Title: APZ42_011577 – Lectin, mannose-binding, 1 in Daphnia magna [A0A0P5TKR5]

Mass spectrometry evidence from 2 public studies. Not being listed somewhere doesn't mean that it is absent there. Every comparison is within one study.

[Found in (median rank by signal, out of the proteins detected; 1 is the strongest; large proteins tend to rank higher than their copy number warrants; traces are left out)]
- gut — #630 of 5000 (1 study)
- whole body — #680 of 4400 (1 study)
- whole organism — #510 of 2300 (1 study)